## Small ribosomal subunit protein mL104 (rPPR9) (PNM1), Arabidopsis thaliana [Q9FME4]

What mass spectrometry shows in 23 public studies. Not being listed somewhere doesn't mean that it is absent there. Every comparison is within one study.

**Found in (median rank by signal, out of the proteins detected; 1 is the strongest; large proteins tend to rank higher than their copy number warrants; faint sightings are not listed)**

• mature pollen; #1100 of 3700 (1 study)
• cell suspension culture; #1400 of 4800 (1 study)
• embryo; #1000 of 1900 (1 study)
• whole plant; #2400 of 7700 (2 studies, 1600 to 3100)
• root; #2200 of 6600 (5 studies, 1100 to 2600)
• seedling; #2900 of 5500 (6 studies, 1200 to 4000)
• shoot; #3500 of 6100 (2 studies, 3100 to 3800)
• cultured cells; #3300 of 5100 (2 studies, 2100 to 4500)

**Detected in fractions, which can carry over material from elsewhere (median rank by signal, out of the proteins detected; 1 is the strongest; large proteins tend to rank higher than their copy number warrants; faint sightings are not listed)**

• cultured cells, clathrin-coated vesicles; #780 of 3400 (1 study)
• seed, monosomes; #1600 of 6300 (1 study)

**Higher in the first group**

• ciaf1-1 mutant vs wild type Col-0 — leaves of mature rosette of Arabidopsis thaliana — 1.4× (n=2)
• lon1-1 mutant vs wild type Col-0 — 8-day-old dark-grown seedlings of Arabidopsis thaliana — 2.2× (n=3)
• carbon starvation vs control with carbon, in atg7 knockout — Arabidopsis thaliana plants — 2.6× (n=4)

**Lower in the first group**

• Cvi-0 vs Col-0, imbibed seeds, monosomal fraction — seeds of Arabidopsis thaliana accession Cvi-0 vs seeds of Arabidopsis thaliana accession Col-0 — 3.9× (n=3)

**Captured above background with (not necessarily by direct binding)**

• IMTACT affinity-purified vs crude mitochondrial fraction, flower buds — mitochondria from flower buds of Arabidopsis thaliana expressing the IMTACT construct — 2.2× (n=4)
• mtIF3-HA pull-down vs wild-type control pull-down — anti-HA pull-downs from mitochondria purified from Arabidopsis thaliana — 4.6× (n=2)